**Homo sapiens STXBP5 Syntaxin-binding protein 5 [Q5T5C0] (entries 1 to 213 of 427)**

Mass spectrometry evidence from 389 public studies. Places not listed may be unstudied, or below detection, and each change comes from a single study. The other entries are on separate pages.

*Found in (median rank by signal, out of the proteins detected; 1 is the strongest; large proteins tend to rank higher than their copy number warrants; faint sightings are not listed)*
  skull bone marrow  rank 70 of 4300 (1 study)
  vertebra bone marrow  rank 97 of 5400 (1 study)
  skull  rank 110 of 4200 (2 studies, 98 to 120)
  pelvis bone marrow  rank 130 of 5500 (1 study)
  MFM223 and MDA-MB-231 cells  rank 170 of 6900 (1 study)
  vertebra  rank 230 of 5700 (1 study)
  pelvis  rank 240 of 5400 (1 study)
  sputum  rank 250 of 2200 (2 studies, 220 to 280)
  nasal secretions  rank 220 of 1400 (1 study)
  prefrontal cortex  rank 750 of 8500 (1 study)
  LPS141 cells  rank 750 of 6600 (1 study)
  skin-derived mast cells  rank 620 of 4100 (1 study)
  entorhinal cortex  rank 720 of 4800 (1 study)
  adipose tissue mast cells  rank 580 of 3000 (1 study)
  perirhinal cortex  rank 850 of 4900 (1 study)
  head and neck squamous cell carcinoma tumor  rank 1200 of 9200 (1 study)
  premotor cortex  rank 750 of 3700 (1 study)
  temporal cortex  rank 870 of 4800 (2 studies, 580 to 1200)
  skin mast cells  rank 680 of 2900 (1 study)
  CA1 region of hippocampus  rank 980 of 5300 (1 study)
  cerebral cortex  rank 1100 of 5500 (5 studies, 840 to 2000)
  hippocampus  rank 1000 of 4100 (4 studies, 750 to 1600)
  PEO1 cells  rank 1200 of 6300 (1 study)
  platelets  rank 920 of 3300 (6 studies, 600 to 1900)
  white matter  rank 1100 of 4700 (2 studies, 520 to 1700)
  pancreatic islets  rank 1200 of 4700 (3 studies, 1000 to 2700)
  UT-7 cells  rank 1400 of 5900 (1 study)
  blood neutrophils  rank 1100 of 3800 (9 studies, middle half 1100 to 1300)
  parietal cortex  rank 1100 of 3700 (1 study)
  occipital cortex  rank 1200 of 3800 (1 study)
  temporal lobe  rank 1200 of 3800 (1 study)
  substantia nigra  rank 1400 of 5000 (2 studies, 1100 to 1700)
  blood platelets  rank 1000 of 2600 (4 studies, 530 to 1200)
  thrombus  rank 740 of 1200 (1 study)
  cerebellum  rank 1300 of 3700 (5 studies, 1200 to 1700)
  hippocampal graft (Homo sapiens with Mus musculus)  rank 1900 of 7600 (1 study)
  sensorimotor cortex  rank 1200 of 3200 (1 study)
  middle temporal gyrus  rank 1200 of 3200 (1 study)
  paraganglioma  rank 1300 of 3500 (1 study)
  pericytes  rank 1800 of 6500 (1 study)
  MM6 cells  rank 1800 of 5900 (1 study)
  bone marrow mesenchymal stem cells  rank 1900 of 7100 (1 study)
  iPSC-derived cortical neurons  rank 1600 of 4600 (1 study)
  MRC-5 cells (Homo sapiens with Simian adenovirus Y25 with Severe acute respiratory syndrome coronavirus 2)  rank 1800 of 5900 (1 study)
  skin fibroblasts  rank 1500 of 4100 (3 studies, 1400 to 1600)
  skeletal muscle  rank 1500 of 3900 (2 studies, 830 to 2100)
  cultured cancer cells  rank 2200 of 8300 (1 study)
  MRC-5 cells  rank 1900 of 5900 (1 study)
  motor cortex  rank 1300 of 3000 (1 study)
  low-grade serous ovarian cancer cells  rank 1400 of 3400 (1 study)
  rectal cancer  rank 1600 of 4000 (1 study)
  SK-MEL-28 cells  rank 2700 of 11000 (1 study)
  brain  rank 1600 of 3800 (3 studies, 1200 to 1700)
  brainstem  rank 1600 of 4000 (1 study)
  SK-MEL-2 cells  rank 2100 of 6600 (1 study)
  pericytes (Homo sapiens with Human immunodeficiency virus 1 with Severe acute respiratory syndrome coronavirus 2)  rank 2100 of 6500 (1 study)
  gingival fibroblasts (Homo sapiens with Human alphaherpesvirus 1)  rank 1900 of 5200 (1 study)
  pericytes (Homo sapiens with Severe acute respiratory syndrome coronavirus 2)  rank 2100 of 6500 (1 study)
  skin  rank 1900 of 5200 (3 studies, 820 to 2600)
  WM239A cells  rank 2300 of 7200 (1 study)
  MEG-01 cells  rank 2300 of 7300 (2 studies, 1400 to 3200)
  neutrophils  rank 1500 of 3100 (4 studies, 1200 to 2400)
  peripheral blood leukocytes  rank 1700 of 4100 (1 study)
  osteoblasts  rank 2300 of 7100 (1 study)
  frontal cortex  rank 1700 of 3900 (4 studies, 920 to 2300)
  peripheral blood mononuclear cells  rank 2200 of 6300 (3 studies, 1800 to 3900)
  exocrine pancreas  rank 2200 of 5800 (2 studies, 2000 to 2300)
  TEX cells  rank 2300 of 6800 (1 study)
  Mono-Mac-6 cells  rank 2200 of 6000 (1 study)
  TT cells  rank 2600 of 8100 (1 study)
  ARPE-19 cells  rank 2700 of 8300 (1 study)
  dermal fibroblasts  rank 2200 of 5700 (7 studies, 460 to 3500)
  blood  rank 1700 of 3400 (1 study)
  dorsolateral prefrontal cortex  rank 1600 of 2800 (1 study)
  low-density neutrophils  rank 1700 of 3200 (1 study)
  hepatic stellate cells  rank 2400 of 6400 (1 study)
  intestinal organoid monolayers (Homo sapiens with microbial community)  rank 2400 of 6300 (1 study)
  HFFF-TERT fibroblasts  rank 2500 of 6900 (2 studies, 2400 to 2600)
  dentate gyrus  rank 2100 of 4900 (1 study)
  HFFF-TERT fibroblasts (Homo sapiens with Vaccinia virus)  rank 2600 of 6900 (2 studies, 2400 to 2700)
  bone marrow mesenchymal stromal cells  rank 2200 of 4800 (2 studies, 2100 to 2200)
  fibroblasts (Homo sapiens with Murine respirovirus)  rank 2700 of 7300 (1 study)
  SET-2 cells  rank 2400 of 5900 (1 study)
  DAOY cells  rank 2400 of 5900 (2 studies, 2000 to 2800)
  LS180 cells  rank 3300 of 11000 (1 study)
  synovial fibroblasts  rank 2500 of 6000 (1 study)
  occipital artery  rank 2100 of 4200 (1 study)
  aortic smooth muscle cells  rank 2400 of 5300 (1 study)
  D283 Med cells  rank 3300 of 9600 (1 study)
  cultured adipocytes  rank 2600 of 6000 (1 study)
  skeletal muscle myotubes  rank 2000 of 3400 (2 studies, 1500 to 2500)
  HFFF2 cells  rank 2800 of 6700 (1 study)
  K562 cells  rank 2700 of 6200 (19 studies, middle half 2200 to 3100)
  pancreas  rank 2700 of 6200 (3 studies, 2600 to 3600)
  tear fluid  rank 1900 of 3200 (2 studies, 1800 to 2100)
  fibroblasts (Homo sapiens with human cytomegalovirus)  rank 2800 of 6600 (1 study)
  Tig120 fibroblasts  rank 2100 of 3500 (1 study)
  pancreatic neuroendocrine neoplasm  rank 2900 of 7000 (1 study)
  coronary artery smooth muscle cells  rank 2200 of 4000 (1 study)
  1321N1 cells  rank 3700 of 11000 (1 study)
  monocyte-derived macrophages  rank 2700 of 5800 (2 studies, 2600 to 2900)
  olfactory bulb  rank 2100 of 3300 (1 study)
  HL-60 cells  rank 2700 of 5600 (2 studies, 2100 to 3200)
  liver sinusoidal endothelial cells  rank 3000 of 6800 (1 study)
  mesenchymal stem cells  rank 3000 of 6900 (2 studies, 2900 to 3100)
  mesangial cells  rank 3000 of 6800 (1 study)
  left ventricle  rank 2200 of 3800 (1 study)
  cultured breast cell line  rank 3100 of 6900 (1 study)
  cortical organoids  rank 2900 of 6100 (1 study)
  MIA PaCa-2 cells  rank 3100 of 6900 (4 studies, 2800 to 5800)
  soleus muscle  rank 2800 of 5800 (1 study)
  ovarian tumor  rank 3100 of 6800 (2 studies, 2400 to 3800)
  HFFF2 cells (Homo sapiens with Human betaherpesvirus 5)  rank 3100 of 6800 (1 study)
  colon goblet cells  rank 3100 of 6800 (1 study)
  pheochromocytoma cells  rank 2300 of 3600 (1 study)
  melanoma  rank 3300 of 7400 (2 studies, 2200 to 4400)
  colon  rank 2600 of 4400 (2 studies, 2400 to 2700)
  THP-1 macrophages (Homo sapiens with Vaccinia virus)  rank 3300 of 7200 (1 study)
  placenta barrier model  rank 3300 of 7000 (1 study)
  HFFF-TERT fibroblasts (Homo sapiens with Human betaherpesvirus 5)  rank 3300 of 7000 (2 studies, 2800 to 3700)
  BJ-5ta cells  rank 3100 of 6400 (1 study)
  transplanted colon organoids  rank 2700 of 4700 (1 study)
  giant cell tumor of bone cells  rank 3300 of 7000 (1 study)
  colon mucosa  rank 2700 of 4600 (2 studies, 2400 to 2900)
  MCF10A cells  rank 3400 of 7300 (4 studies, 2300 to 4400)
  BE(2)-C cells  rank 3400 of 7400 (1 study)
  CD34+ hematopoietic stem/progenitor cells  rank 3400 of 7000 (1 study)
  patient-derived tumoroids  rank 3300 of 6600 (1 study)
  HEL92.1.7 cells  rank 3100 of 5800 (1 study)
  lentoid bodies  rank 3900 of 8700 (1 study)
  KG-1 cells  rank 3200 of 6000 (1 study)
  osteosarcoma cells  rank 3500 of 7100 (1 study)
  skin organoid epidermis  rank 3500 of 7100 (1 study)
  naive T cells  rank 3100 of 5400 (1 study)
  HFF-1 cells  rank 3600 of 7200 (2 studies, 3400 to 3800)
  kidney tubular epithelial cells  rank 4100 of 9200 (1 study)
  HEK293 Flp-In cells  rank 3900 of 8400 (1 study)
  NB1 cells  rank 3900 of 8300 (2 studies, 3600 to 4200)
  heart left ventricle  rank 3200 of 5500 (1 study)
  AML blasts  rank 3300 of 5800 (2 studies, 3200 to 3300)
  umbilical vein endothelial cells  rank 3400 of 6200 (2 studies, 2800 to 4000)
  KM12L4a cells  rank 3200 of 5600 (1 study)
  SNU-387 cells  rank 3400 of 6300 (2 studies, 2700 to 4100)
  induced neurons  rank 3800 of 7600 (3 studies, 3100 to 4200)
  fibroblasts  rank 3700 of 7300 (3 studies, 2700 to 5000)
  THP-1 macrophages  rank 3500 of 6300 (2 studies, 3400 to 3600)
  GAMG cells  rank 3600 of 6600 (1 study)
  BT40 cells  rank 3000 of 4600 (1 study)
  memory T cells  rank 3300 of 5500 (1 study)
  articular chondrocytes  rank 3700 of 7200 (1 study)
  foreskin fibroblasts  rank 3700 of 7200 (1 study)
  HCCLM3 cells  rank 3400 of 5800 (1 study)
  iPSC-derived neurons  rank 3900 of 7600 (2 studies, 3800 to 4000)
  PANC-1 cells  rank 3800 of 7200 (4 studies, 2800 to 4800)
  hTERT RPE-1 cells  rank 3900 of 7800 (2 studies, 3800 to 4000)
  BT-549 cells  rank 3800 of 7200 (2 studies, 3500 to 4000)
  organotypic epidermis  rank 3700 of 6700 (1 study)
  AML cells  rank 3400 of 5700 (3 studies, 2800 to 3800)
  MD55A3 cells  rank 3900 of 7700 (1 study)
  HepG2 cells  rank 3700 of 6700 (3 studies, 1900 to 5700)
  SUM159PT cells  rank 3600 of 6400 (3 studies, 2900 to 3900)
  SaOS-2 cells  rank 3800 of 7000 (1 study)
  pancreatic tumor  rank 4100 of 8200 (2 studies, 3800 to 4400)
  H460 cells  rank 3700 of 6500 (1 study)
  carotid atherosclerotic plaque  rank 3000 of 4400 (1 study)
  mammary epithelial and breast cancer cell lines  rank 3000 of 4300 (1 study)
  HLE-B3 cells  rank 3100 of 4600 (1 study)
  HCT116 cells  rank 4100 of 8000 (4 studies, 2900 to 5600)
  bronchial epithelial cells (Homo sapiens with Severe acute respiratory syndrome coronavirus 2)  rank 3400 of 5400 (1 study)
  DKFZ-BT40 cells  rank 3400 of 5600 (1 study)
  EOL-1 cells  rank 3500 of 5900 (1 study)
  colorectal adenoma  rank 3300 of 5200 (2 studies, 3000 to 3600)
  bronchial epithelial cells  rank 3400 of 5500 (1 study)
  PL-21 cells  rank 3500 of 5700 (1 study)
  DU145 cells  rank 3600 of 6200 (2 studies, 2800 to 4400)
  HFFF-TERT fibroblasts (Homo sapiens with human cytomegalovirus)  rank 4000 of 7300 (1 study)
  bronchial epithelial cells (Homo sapiens with Severe acute respiratory syndrome-related coronavirus)  rank 3400 of 5400 (1 study)
  NCI-H660 cells  rank 4500 of 9500 (1 study)
  sperm  rank 3300 of 5000 (3 studies, 1600 to 3900)
  colon organoids  rank 4100 of 7400 (1 study)
  LX-2 cells  rank 4100 of 7300 (2 studies, 3800 to 4300)
  Hs 578T cells  rank 3500 of 5500 (1 study)
  TIG-3 cells  rank 3900 of 6700 (1 study)
  MOLM-13 cells  rank 4200 of 7600 (2 studies, 3600 to 4700)
  U-937 cells  rank 3800 of 6400 (3 studies, 3800 to 3900)
  THP-1 cells  rank 3800 of 6100 (3 studies, 3000 to 4500)
  colorectal tumor  rank 4300 of 8000 (2 studies, 4200 to 4400)
  peripheral blood leukemia cells  rank 3700 of 5700 (2 studies, 3600 to 3800)
  RC-K8 cells  rank 4300 of 7800 (1 study)
  KBM-7 cells  rank 4300 of 7500 (1 study)
  valve interstitial cells  rank 4300 of 7600 (1 study)
  SK-N-BE(2) cells  rank 4300 of 7600 (1 study)
  adrenal gland  rank 4100 of 6900 (2 studies, 3300 to 4900)
  MDA-MB-468 cells  rank 5100 of 11000 (1 study)
  Kasumi-1 cells  rank 3800 of 5900 (1 study)
  anterior lens capsule  rank 3700 of 5500 (1 study)
  synovial membrane  rank 4200 of 7000 (1 study)
  granulosa cells  rank 3800 of 5700 (1 study)
  liver endothelial cells  rank 4700 of 8400 (1 study)
  NALM-6 cells  rank 4600 of 8100 (1 study)
  KG-1a cells  rank 3900 of 6000 (1 study)
  lung endothelial cells  rank 4800 of 8500 (1 study)
  cholangiocytes  rank 4500 of 7500 (1 study)
  U2OS cells  rank 4700 of 8300 (4 studies, 4400 to 5200)
  pancreatic cancer cells  rank 4100 of 6300 (1 study)
  PC-3 cells  rank 4500 of 7500 (4 studies, 4300 to 4700)
  cerebral organoids  rank 4100 of 6100 (1 study)
  NB4 cells  rank 4000 of 6000 (1 study)
  DKFZ-BT66 cells  rank 4000 of 5700 (1 study)
  cancer-associated fibroblasts  rank 4300 of 6700 (2 studies, 4200 to 4400)
  Huh7 cells  rank 5000 of 9000 (4 studies, 3200 to 5500)
  SU.86.86 cells  rank 4700 of 7900 (1 study)
  GP2d cells  rank 4300 of 6700 (1 study)